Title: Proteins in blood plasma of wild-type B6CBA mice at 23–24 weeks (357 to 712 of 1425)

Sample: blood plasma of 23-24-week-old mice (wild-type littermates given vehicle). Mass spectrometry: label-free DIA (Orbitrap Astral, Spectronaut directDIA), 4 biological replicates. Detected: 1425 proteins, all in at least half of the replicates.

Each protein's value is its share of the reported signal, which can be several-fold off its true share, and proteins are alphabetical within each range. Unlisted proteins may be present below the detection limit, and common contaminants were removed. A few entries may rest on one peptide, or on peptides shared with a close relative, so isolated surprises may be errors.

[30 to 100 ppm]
gene,accession
Ak1,Q9R0Y5
Albfm1,F8VQ07
Aldh1a3,Q9JHW9
Aldh8a1,Q8BH00
Alox12,P39655
Apof,Q91V80
Arhgef28,P97433
Asap2,Q7SIG6
Bpgm,P15327
Calm1/Calm2/Calm3,P0DP26
Cat,P24270
Ccdc121rt3,E9Q8Z1
Cd34,Q64314
Clec11a,O88200
Comp,Q9R0G6
Crip1,P63254
Ctbs,Q8R242
Ctsa,P16675
Ctsz,Q9WUU7
Efemp1,Q8BPB5
Eno3,P21550
Enpp2,Q9R1E6
Fabp5,Q05816
Fbln5,Q9WVH9
Fcgbp,E9Q9C6
Ftl1,Q9CPX4
Gda,Q9R111
Ggh,Q9Z0L8
Glo1,Q9CPU0
Gm1553,Q66VB7
Gm5938,A2AEN9
Gpx1,P11352
H2-D1,P01899
H2-K1,P01902
Hp,Q61646
Hspa8,P63017
Hspg2,B1B0C7
Icam1,P13597
Igha,A0A075B6A3
Ighv1-12,A0A075B5U0
Ighv1-18,A0A0A6YXN4
Ighv1-77,A0A0B4J1M0
Ighv2-9-1,A0A075B697
Ighv3-1,A0A075B5S6
Ighv5-15,A0A0A6YWC7
Ighv6-6,A0A075B5T3
Ighv7-2,A0A0A6YX91
Ighv8-5,A0A0A6YY60
Ighv8-8,A0A0A6YXQ0
Igkv12-38,A0A0G2JEI7
Igkv14-130,A0A0G2JF45
Igkv6-23,A0A140T8N5
Igkv9-123,A0A140T8N8
Iglv2,P01728
Iglv3,A0A0B4J1K5
Lap3,Q9CPY7
Loxl1,P97873
Man2b2,O54782
Mertk,Q60805
Minpp1,Q9Z2L6
Mmp2,P33434
Mug5,A0A0N4SVU1
Napsa,O09043
Ncam1,P13595
Niban2,Q8R1F1
Npff,Q9WVA8
Obp1a,Q9D3H2
P01786,P01786
P01798,P01798
P84750,P84750
Pebp1,P70296
Pf4,Q9Z126
Plxdc2,Q9DC11
Ppbp,Q9EQI5
Ppic,P30412
Prdx1,P35700
Prdx6,Q6GT24
Psma1,Q9R1P4
Psma2,P49722
Psma3,O70435
Psma4,Q9R1P0
Psma6,Q9QUM9
Psma7,Q9Z2U0
Psmb1,O09061
Psmb10,O35955
Psmb2,Q9R1P3
Psmb4,P99026
Ptgds,O09114
Ptprg,Q05909
Qrsl1,Q9CZN8
Rarres2,Q9DD06
Rdx,P26043
Retnlg,Q8K426
Selenbp1,P17563
Sell,P18337
Serpina3c,P29621
Slc4a1,P04919
Tfpi,Q8BSB7
Thbs1,P35441
Txn,P10639
Umod,Q91X17
Ywhaz,P63101

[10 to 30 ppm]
gene name,accession
Abracl,Q4KML4
Acp1,Q9D358
Adcy3,Q8VHH7
Adgre5,Q9Z0M6
Adgrf5,A0A286YDT5
Aldh1a1,P24549
Aldh3a1,P47739
Aldob,Q91Y97
Amy2a5,P00688
Angptl3,Q9R182
Ank1,Q02357
Anp32a,O35381
Anpep,P97449
Antxr1,Q9CZ52
Antxr2,Q6DFX2
Apoa5,Q8C7G5
Arnt2,A0A140LIW9
Atf6b,O35451
Atic,Q9CWJ9
Atox1,O08997
Atp6v1b2,P62814
B4gat1,Q8BWP8
Blmh,Q8R016
Bpifa2,P07743
Btbd8,D3YUB6
C1qtnf3,Q9ES30
C1rl,Q3UZ09
C1s2,Q8CFG8
Capns1,O88456
Card14,Q99KF0
Cbll1,Q9JIY2
Cbr1,P48758
Cbr2,P08074
Ccl8,Q9Z121
Cd14,P10810
Cd248,Q91V98
Cd44,P15379
Cd93,O89103
Cdh1,P09803
Cdh17,Q9R100
Cdh5,P55284
Ceacam1,P31809
Cela1,Q91X79
Cela2a,P05208
Ces2g,E9PV38
Cfhr1,Q61406
Cfl1,P18760
Chit1,Q9D7Q1
Col18a1,P39061
Col1a2,Q01149
Colec10,Q8CF98
Csf1,P07141
Cstb,Q62426
Ctrb1,Q9CR35
Ctsd,P18242
Ctsl,P06797
Ctso,Q8BM88
Cyb5r3,Q9DCN2
Cyp4a14,O35728
Dhrs11,Q3U0B3
Dnpep,Q9Z2W0
Dpep1,P31428
Dpep2,Q8C255
Dsg2,O55111
Dsp,E9Q557
Dspp,P97399
Eef1a1,P10126
Ehd1,Q9WVK4
Eif5a,P63242
Enpep,P16406
Epb42,P49222
Erap1,Q9EQH2
Esd,Q9R0P3
Extl2,Q9ES89
Fam20c,Q5MJS3
Fap,P97321
Fasn,P19096
Fgfr1,P16092
Fgl1,Q71KU9
Fkbp1a,P26883
Fth1,P09528
Fuca1,Q99LJ1
Ganab,Q8BHN3
Gdi2,Q61598
Ghr,P16882
Gm14743,A2BHD2
Gm94,Q3V2D2
Gnptg,Q6S5C2
Got1,P05201
Gp5,Q9QZU3
Gpd1,P13707
Gpi,P06745
Gramd4,D6RET7
Grn,P28798
Gsr,P47791
Gsta3,P30115
Gsta4,P24472
Gstm1,P10649
Gstm2,P15626
Hamp,Q9EQ21
Hbb-bh1,P04444
Heg1,A0A338P6D4
Heph,Q9Z0Z4
Hint1,P70349
Hsp90aa1,P07901
Hsp90b1,P08113
Hspa5,P20029
Hspb1,P14602
Icam2,P35330
Icoslg,Q9JHJ8
Idh1,O88844
Igfbp5,Q07079
Igfbp6,P47880
Igfbp7,Q61581
Ighv1-20,A0A0A6YX66
Ighv1-4,A0A075B5T4
Ighv1-42,A0A075B5V6
Ighv1-43,A0A075B5V7
Ighv1-62-2,A0A075B680
Ighv1-63,A0A075B5X2
Ighv1-66,A0A075B5X5
Ighv1-67,A0A075B5X6
Ighv1-75,A0A075B5Y2
Ighv1-81,A0A075B5Y4
Ighv10-3,A0A075B5T6
Ighv13-2,A0A087WPN7
Ighv14-2,A0A075B5R7
Ighv14-3,A0A075B5R9
Ighv2-2,A0A075B5P8
Ighv6-7,A0A0A6YWU3
Ighv7-4,A0A0A6YXL5
Ighv9-3,A0A0B4J1J5
Igkv1-132,A0A0B4J1H9
Igkv1-88,A0A140T8N1
Igkv12-89,A0A0G2JGW8
Igkv15-103,A0A140T8P3
Igkv3-1,A0A075B5P1
Igkv4-50,A0A0B4J1J0
Igkv4-51,A0N8I8
Igkv4-74,A0A0B4J1I3
Igkv4-78,A0A0A6YYE5
Igkv4-80,A0A075B5L7
Igkv4-90,A0A075B5L3
Igkv4-91,A0A075B5L2
Igkv5-45,A0A0B4J1J1
Il18bp,Q9Z0M9
Il1r2,P27931
Il2rg,P34902
Iqcf3,A0A7P0A164
Isg15,Q64339
Islr,Q6GU68
Itgb1,P09055
L1cam,A2AFG7
Lbp,Q61805
Lcp1,Q61233
Ldhb,P16125
Lgals1,P16045
Lgals3,P16110
Lpl,P11152
Lrp1,Q91ZX7
Ltf,P08071
Lyve1,Q8BHC0
Man2a1,P27046
Marcks,P26645
Mcam,Q8R2Y2
Me1,P06801
Met,P16056
Mfap4,Q9D1H9
Mif,P34884
Mmp19,Q9JHI0
Mstn,O08689
Mterf4,D3Z3A2
Myh9,Q8VDD5
Naglu,O88325
Nbl1,Q61477
Neo1,P97798
Nfasc,Q810U3
Nlrp2,Q4PLS0
Nme2,Q01768
Nrp1,P97333
Nucb1,Q02819
Obscn,A2AAJ9
Olfm1,O88998
Or14c41,Q7TS08
P06330,P06330
P10404,P10404
P4hb,P09103
Park7,Q99LX0
Pcsk9,Q80W65
Pdgfra,P26618
Pecam1,Q08481
Pepd,Q11136
Pfn1,P62962
Pgam1,Q9DBJ1
Pgd,Q9DCD0
Pgm1,Q9D0F9
Pgp,Q8CHP8
Pigr,O70570
Plod1,Q9R0E2
Plxnb2,B2RXS4
Pm20d1,Q8C165
Ppp2ca,P63330
Prdx5,P99029
Prg4,E0CZ58
Procr,Q64695
Psg17,Q62056
Psmb3,Q9R1P1
Psmb5,O55234
Psmb6,Q60692
Psmb7,P70195
Psmb8,P28063
Psme1,P97371
Ptprm,P28828
Ptprz1,B9EKR1
Pygm,Q9WUB3
Rac1,P63001
Ran,P62827
Rassf8,Q8CJ96
Reg3b,P35230
Retnla,Q9EP95
Rnh1,Q91VI7
S100a11,P50543
S100a9,P31725
Saa1,P05366
Saa2,P05367
Scgb1a1,Q06318
Serpina3g,F2Z405
Sfn,O70456
Sgsh,Q9EQ08
Sipa1l1,Q8C0T5
Slc3a2,P10852
Tagln,P37804
Taldo1,Q93092
Tbc1d2b,Q3U0J8
Tg,O08710
Tkt,P40142
Tnc,Q80YX1
Tnxb,A0A571BG59
Trap1,Q9CQN1
Tuba1b,P05213
Ubb/Ubc/Rps27a/…,P0CG49
Vasn,Q9CZT5
Vcl,Q64727
Wdr1,O88342
Xdh,Q00519
Ywhae,P62259
Zmynd12,A2BGJ5

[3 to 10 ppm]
id,protein id
Akr1b1,P45376
Arpc5,Q9CPW4
Inmt,P40936
Lrrn4,P59383
P01745,P01745
Pnp,P23492
Spp1,P10923